Stromal antigen 2 (STAG2) in Bos taurus

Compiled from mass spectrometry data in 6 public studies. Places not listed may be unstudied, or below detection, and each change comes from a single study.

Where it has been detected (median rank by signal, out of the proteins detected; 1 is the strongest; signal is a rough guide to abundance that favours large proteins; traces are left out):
* blastocyst  rank 1100 of 2000 (1 study)
* anterior pituitary  rank 2100 of 3800 (1 study)
* submandibular gland  rank 2000 of 3100 (1 study)
* myoblasts  rank 2500 of 4800 (1 study)
* granulosa cells  rank 2600 of 4100 (1 study)
* arcuate nucleus  rank 2900 of 4300 (1 study)